== TG 16:0_30:1 ==

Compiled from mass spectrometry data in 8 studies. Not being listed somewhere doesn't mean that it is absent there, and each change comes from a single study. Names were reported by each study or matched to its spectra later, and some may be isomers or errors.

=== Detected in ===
- blood plasma (Homo sapiens); 2 studies
- blood serum (Homo sapiens); 1 study
- umbilical cord blood plasma (Homo sapiens); 1 study
- MCF-7 cells (Homo sapiens); 1 study
- T-47D cells (Homo sapiens); 1 study
- A549 cells (Homo sapiens); 1 study
- bone marrow-derived macrophages (Mus musculus); 1 study
- liver (Mus musculus); 1 study

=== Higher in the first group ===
- bone marrow-derived macrophages from male C57BL/6J mice; TLR2 ligand (48 h) vs no ligand, both preloaded with acetylated LDL: 2.1× (n=4)
- bone marrow-derived macrophages from male C57BL/6J mice; TLR3 ligand (48 h) vs no ligand, both preloaded with acetylated LDL: 8.2× (n=4)
- bone marrow-derived macrophages from male C57BL/6J mice; TLR4 ligand (48 h) vs no ligand, both preloaded with acetylated LDL: 35× (n=4)
- bone marrow-derived macrophages from male C57BL/6J mice; TLR7 ligand (48 h) vs no ligand, both preloaded with acetylated LDL: 20× (n=4)
- bone marrow-derived macrophages from male C57BL/6J mice; TLR9 ligand (48 h) vs no ligand, both preloaded with acetylated LDL: 4.1× (n=4)
- bone marrow-derived macrophages differentiated in culture from C57BL/6J mice; TLR2 ligand (24 h) vs untreated: 3× (n=4)
- bone marrow-derived macrophages differentiated in culture from C57BL/6J mice; TLR7 ligand (24 h) vs untreated: 3.2× (n=4)
- bone marrow-derived macrophages differentiated in culture from C57BL/6J mice; TLR9 ligand (24 h) vs untreated: 3.2× (n=4)
- bone marrow-derived macrophages differentiated in culture from C57BL/6J mice; TLR2 ligand (48 h) vs untreated: 9.9× (n=4); this study has 4 more such comparisons
- bone marrow-derived macrophages from C57BL/6J mice; TLR2 ligand (48 h) vs untreated: 6.5× (n=4)
- bone marrow-derived macrophages from C57BL/6J mice; TLR3 ligand (48 h) vs untreated: 30× (n=4)
- bone marrow-derived macrophages from C57BL/6J mice; TLR4 ligand (48 h) vs untreated: 33× (n=4)
- bone marrow-derived macrophages from C57BL/6J mice; TLR7 ligand (48 h) vs untreated: 45× (n=4); this study has 2 more such comparisons
- bone marrow-derived macrophages from C57BL/6J mice, wild-type; interferon-beta vs untreated: 2.2× (n=4)
- bone marrow-derived macrophages from C57BL/6J mice, wild-type; interferon-gamma vs untreated: 2.5× (n=4)
- bone marrow-derived macrophages from C57BL/6J mice, wild-type; TLR3 ligand vs untreated: 9.9× (n=4)
- bone marrow-derived macrophages from C57BL/6J mice, wild-type; TLR4 ligand vs untreated: 16× (n=4); this study has 4 more such comparisons
- human MCF-7 breast cancer cells; giredestrant (2 days) vs DMSO: 1.6× (n=4)
- human MCF-7 breast cancer cells; giredestrant (1 nM, 7 days) vs DMSO: 1.5× (n=4)
- human MCF-7 breast cancer cells; giredestrant plus palbociclib (7 days) vs DMSO: 1.9× (n=4)

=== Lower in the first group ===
- human T-47D breast cancer cells; giredestrant (1 nM, 7 days) vs DMSO: 1.7× (n=4)
- human T-47D breast cancer cells; palbociclib (200 nM, 7 days) vs DMSO: 1.6× (n=4)
- human T-47D breast cancer cells; giredestrant plus palbociclib (7 days) vs DMSO: 2.6× (n=4)